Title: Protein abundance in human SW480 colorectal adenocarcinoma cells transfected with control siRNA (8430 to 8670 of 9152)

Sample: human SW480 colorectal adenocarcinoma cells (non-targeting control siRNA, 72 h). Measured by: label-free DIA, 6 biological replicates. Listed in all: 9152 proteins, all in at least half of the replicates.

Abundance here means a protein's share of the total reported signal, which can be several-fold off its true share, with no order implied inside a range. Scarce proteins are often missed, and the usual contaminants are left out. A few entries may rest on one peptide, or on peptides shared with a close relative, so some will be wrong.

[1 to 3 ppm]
Acetyl-CoA carboxylase 2 (ACACB)
Adhesion G-protein coupled receptor V1 (ADGRV1)
Anaphase-promoting complex subunit 13 (ANAPC13)
Anoctamin-9 (ANO9)
Rho GTPase-activating protein 19 (ARHGAP19)
Rho guanine nucleotide exchange factor 17 (ARHGEF17)
Aryl hydrocarbon receptor nuclear translocator (ARNT)
Asparagine synthetase domain-containing protein 1 (ASNSD1)
Mitochondrial inner membrane protease ATP23 homolog (ATP23)
5-azacytidine-induced protein 2 (AZI2)
UDP-GalNAc:beta-1,3-N-acetylgalactosaminyltransferase 2 (B3GALNT2)
BBSome complex member BBS7 (BBS7)
BRD4-interacting chromatin-remodeling complex-associated protein (BICRA)
Golgin-45 (BLZF1)
CDK5 and ABL1 enzyme substrate 2 (CABLES2)
Caspase-10 (CASP10)
Cyclin-G1 (CCNG1)
Cyclin-dependent kinase-like 5 (CDKL5)
CCAAT/enhancer-binding protein delta (CEBPD)
Centromere protein W (CENPW)
Centrosomal protein of 95 kDa (CEP95)
CAP-Gly domain-containing linker protein 4 (CLIP4)
CCR4-NOT transcription complex subunit 8 (CNOT8)
Cytoplasmic polyadenylation element-binding protein 4 (CPEB4)
EF-hand calcium-binding domain-containing protein 4A (CRACR2B)
Death domain-containing protein CRADD (CRADD)
Protein cramped-like (CRAMP1)
Di-N-acetylchitobiase (CTBS)
Discoidin, CUB and LCCL domain-containing protein 1 (DCBLD1)
DCN1-like protein 2 (DCUN1D2)
Differentially expressed in FDCP 8 homolog (DEF8)
Cyclin-D-binding Myb-like transcription factor 1 (DMTF1)
DnaJ homolog subfamily C member 25 (DNAJC25)
Dedicator of cytokinesis protein 8 (DOCK8)
Dipeptidyl peptidase 4 (DPP4)
Dual specificity protein phosphatase 16 (DUSP16)
Dysferlin (DYSF)
Transcription factor E2F8 (E2F8)
Extracellular matrix protein 1 (ECM1)
Endosome/lysosome-associated apoptosis and autophagy regulator family member 2 (ELAPOR2)
Protein EURL homolog (EURL)
Proteinase-activated receptor 2 (F2RL1)
Fatty acid 2-hydroxylase (FA2H)
Fanconi anemia core complex-associated protein 24 (FAAP24)
Protein FAM118A (FAM118A)
Protein FAM168A (FAM168A)
Protein FAM171A1 (FAM171A1)
Protein FAM171B (FAM171B)
Fanconi anemia group E protein (FANCE)
F-box/LRR-repeat protein 19 (FBXL19)
F-box only protein 44 (FBXO44)
Protein fem-1 homolog A (FEM1A)
Fibroblast growth factor receptor 3 (FGFR3)
Fibroblast growth factor receptor-like 1 (FGFRL1)
FAD-dependent oxidoreductase domain-containing protein 2 (FOXRED2)
GDP-fucose protein O-fucosyltransferase 4 (FUT11)
Polypeptide N-acetylgalactosaminyltransferase 10 (GALNT10)
Polypeptide N-acetylgalactosaminyltransferase 18 (GALNT18)
Polypeptide N-acetylgalactosaminyltransferase 5 (GALNT5)
Gamma-glutamylaminecyclotransferase (GGACT)
Glutathione hydrolase 7 (GGT7)
Glycoprotein integral membrane protein 1 (GINM1)
Glycosylated lysosomal membrane protein (GLMP)
Glycerate kinase (GLYCTK)
G patch domain-containing protein 2-like (GPATCH2L)
G patch domain-containing protein 3 (GPATCH3)
Lysosomal cholesterol signaling protein (GPR155)
Protein Aster-B (GRAMD1B)
Glycogenin-2 (GYG2)
Very-long-chain (3R)-3-hydroxyacyl-CoA dehydratase 1 (HACD1)
Protein HEXIM2 (HEXIM2)
HLA class I histocompatibility antigen, alpha chain F (HLA-F)
Homeobox protein HMX3 (HMX3)
Hepatocyte nuclear factor 4-gamma (HNF4G)
Homeobox and leucine zipper protein Homez (HOMEZ)
Hippocalcin-like protein 4 (HPCAL4)
Hydroxylysine kinase (HYKK)
Centriolar and ciliogenesis-associated protein HYLS1 (HYLS1)
Intermediate filament family orphan 2 (IFFO2)
Intraflagellar transport protein 80 homolog (IFT80)
Interleukin-27 receptor subunit alpha (IL27RA)
Mitochondrial inner membrane protease subunit 2 (IMMP2L)
Phosphatidylinositol polyphosphate 5-phosphatase type IV (INPP5E)
Integrator complex subunit 6-like (INTS6L)
Inositol polyphosphate multikinase (IPMK)
IQ calmodulin-binding motif-containing protein 1 (IQCB1)
Kazrin (KAZN)
Lysine-specific demethylase 4C (KDM4C)
Lysine-specific demethylase 7A (KDM7A)
Krueppel-like factor 10 (KLF10)
Krueppel-like factor 13 (KLF13)
Krueppel-like factor 3 (KLF3)
Krueppel-like factor 4 (KLF4)
Kelch-like protein 21 (KLHL21)
Kelch-like protein 25 (KLHL25)
Lymphoid enhancer-binding factor 1 (LEF1)
Leucine-rich melanocyte differentiation-associated protein (LRMDA)
Low-density lipoprotein receptor-related protein 5 (LRP5)
Protein LTO1 homolog (LTO1)
Meiosis regulator and mRNA stability factor 1 (MARF1)
MARVEL domain-containing protein 3 (MARVELD3)
Microtubule-associated serine/threonine-protein kinase 4 (MAST4)
Membrane-bound transcription factor site-1 protease (MBTPS1)
Mucolipin-1 (MCOLN1)
Mucolipin-2 (MCOLN2)
RNA-binding protein MEX3A (MEX3A)
RNA-binding E3 ubiquitin-protein ligase MEX3C (MEX3C)
Uroporphyrinogen-III synthase (Mgu)
Migration and invasion-inhibitory protein (MIIP)
Homeobox protein MSX-2 (MSX2)
Peptide chain release factor 1-like, mitochondrial (MTRF1L)
Myoneurin (MYNN)
NAC-alpha domain-containing protein 1 (NACAD)
Nuclear receptor coactivator 2 (NCOA2)
NADH dehydrogenase [ubiquinone] 1 alpha subcomplex assembly factor 8 (NDUFAF8)
Protein kinase C-binding protein NELL2 (NELL2)
Nexilin (NEXN)
NIPA-like protein 3 (NIPAL3)
Nucleoside diphosphate kinase, mitochondrial (NME4)
Nephrocystin-3 (NPHP3)
Out at first protein homolog (OAF)
Olfactomedin-like protein 2A (OLFML2A)
Platelet-activating factor acetylhydrolase 2, cytoplasmic (PAFAH2)
Peroxisomal N(1)-acetyl-spermine/spermidine oxidase (PAOX)
Pecanex-like protein 1 (PCNX1)
cGMP-specific 3',5'-cyclic phosphodiesterase (PDE5A)
High affinity cAMP-specific and IBMX-insensitive 3',5'-cyclic phosphodiesterase 8A (PDE8A)
PDZ domain-containing protein 2 (PDZD2)
Inactive tyrosine-protein kinase PEAK1 (PEAK1)
Protein PET117 homolog, mitochondrial (PET117)
PiggyBac transposable element-derived protein 3 (PGBD3)
Sesquipedalian-2 (PHETA2)
PHD finger protein 21A (PHF21A)
PH domain leucine-rich repeat-containing protein phosphatase 1 (PHLPP1)
Type 2 phosphatidylinositol 4,5-bisphosphate 4-phosphatase (PIP4P2)
Pituitary homeobox 1 (PITX1)
E3 ubiquitin-protein ligase Praja-2 (PJA2)
Pleckstrin homology domain-containing family G member 2 (PLEKHG2)
Pleckstrin homology domain-containing family H member 2 (PLEKHH2)
Patatin-like phospholipase domain-containing protein 7 (PNPLA7)
Protein phosphatase 1L (PPM1L)
Serine/threonine-protein phosphatase 2A regulatory subunit B'' subunit gamma (PPP2R3C)
Serine/threonine-protein phosphatase 2A 56 kDa regulatory subunit beta isoform (PPP2R5B)
Phosphatidylinositol 3,4,5-trisphosphate-dependent Rac exchanger 1 protein (PREX1)
Protein kinase C gamma type (PRKCG)
Protein arginine N-methyltransferase 6 (PRMT6)
Proline-rich protein 5-like (PRR5L)
Presenilin-2 (PSEN2)
Pregnancy-specific beta-1-glycoprotein 2 (PSG2)
Receptor-type tyrosine-protein phosphatase S (PTPRS)
Receptor-type tyrosine-protein phosphatase U (PTPRU)
Periodic tryptophan protein 2 homolog (PWP2)
R3H domain-containing protein 4 (R3HDM4)
Ras-related protein Rab-25 (RAB25)
Cell cycle checkpoint protein RAD17 (RAD17)
DNA endonuclease RBBP8 (RBBP8)
RNA-binding protein 20 (RBM20)
RNA-binding protein with multiple splicing (RBPMS)
DNA-binding protein RFXANK (RFXANK)
GTP-binding protein Rit1 (RIT1)
E3 ubiquitin-protein ligase RNF26 (RNF26)
S100P-binding protein (S100PBP)
Sterile alpha motif domain-containing protein 12 (SAMD12)
S-adenosylmethionine sensor upstream of mTORC1 (SAMTOR)
Sentrin-specific protease 7 (SENP7)
N-lysine methyltransferase SETD6 (SETD6)
SH3 domain-binding protein 5 (SH3BP5)
Shiftless antiviral inhibitor of ribosomal frameshifting protein (SHFL)
Signal-induced proliferation-associated 1-like protein 2 (SIPA1L2)
Solute carrier family 12 member 8 (SLC12A8)
Solute carrier family 25 member 35 (SLC25A35)
Equilibrative nucleoside transporter 2 (SLC29A2)
Solute carrier family 35 member C2 (SLC35C2)
Solute carrier family 41 member 1 (SLC41A1)
Solute carrier organic anion transporter family member 3A1 (SLCO3A1)
Zinc finger protein SNAI1 (SNAI1)
Sorting nexin-25 (SNX25)
Spermatogenesis-associated protein 2 (SPATA2)
Sphingosine kinase 2 (SPHK2)
CMP-N-acetylneuraminate-beta-galactosamide-alpha-2,3-sialyltransferase 1 (ST3GAL1)
Serine/threonine-protein kinase STK11 (STK11)
Serine/threonine-protein kinase 16 (STK16)
Nesprin-4 (SYNE4)
Transcriptional adapter 2-alpha (TADA2A)
Transcription initiation factor TFIID subunit 13 (TAF13)
Transport and Golgi organization protein 2 homolog (TANGO2)
Deoxyribonuclease TATDN3 (TATDN3)
TBC1 domain family member 16 (TBC1D16)
T-box transcription factor TBX20 (TBX20)
Thyrotroph embryonic factor (TEF)
Transcription factor AP-2 gamma (TFAP2C)
Transcription factor CP2-like protein 1 (TFCP2L1)
Thiamine-triphosphatase (THTPA)
Tigger transposable element-derived protein 5 (TIGD5)
Transmembrane protein 106A (TMEM106A)
Transmembrane protein 131-like (TMEM131L)
Transmembrane protein 132A (TMEM132A)
Transmembrane protein 135 (TMEM135)
Transmembrane protein 141 (TMEM141)
Insulin-like growth factor-binding protein 3 receptor (TMEM219)
Trimeric intracellular cation channel type A (TMEM38A)
Transmembrane protein 98 (TMEM98)
Thiol S-methyltransferase TMT1A (TMT1A)
Tumor necrosis factor alpha-induced protein 3 (TNFAIP3)
TRAF3-interacting JNK-activating modulator (TRAF3IP3)
Translocating chain-associated membrane protein 2 (TRAM2)
E3 ubiquitin-protein ligase TRIM15 (TRIM15)
tRNA methyltransferase 10 homolog A (TRMT10A)
Tetratricopeptide repeat protein 31 (TTC31)
Tubulin gamma-2 chain (TUBG2)
Ubiquitin-protein ligase E3B (UBE3B)
Ubinuclein-1 (UBN1)
Urocanate hydratase (UROC1)
Villin-like protein (VILL)
von Willebrand factor A domain-containing protein 1 (VWA1)
Wee1-like protein kinase (WEE1)
WASP homolog-associated protein with actin, membranes and microtubules (WHAMM)
Solute carrier family 53 member 1 (XPR1)
Zinc finger and BTB domain-containing protein 43 (ZBTB43)
Endoribonuclease ZC3H12A (ZC3H12A)
Zinc finger CCCH domain-containing protein 3 (ZC3H3)
Zinc finger CCHC domain-containing protein 7 (ZCCHC7)
DBF4-type zinc finger-containing protein 2 (ZDBF2)
Zinc finger protein 64 (ZFP64)
Zinc finger protein 12 (ZNF12)
Zinc finger protein 181 (ZNF181)
Zinc finger protein 445 (ZNF445)
Zinc finger protein 507 (ZNF507)
Zinc finger protein 518A (ZNF518A)
Zinc finger protein 525 (ZNF525)
Zinc finger protein 526 (ZNF526)
Zinc finger protein 618 (ZNF618)
Zinc finger protein 627 (ZNF627)
Zinc finger protein 664 (ZNF664)
Zinc finger protein 724 (ZNF724)
Zinc finger protein 776 (ZNF776)
Zinc finger protein 888 (ZNF888)
E3 ubiquitin-protein ligase ZNRF1 (ZNRF1)
Zinc finger SWIM domain-containing protein 1 (ZSWIM1)
Zinc finger SWIM domain-containing protein 3 (ZSWIM3)
Uncharacterized protein ZSWIM9 (ZSWIM9)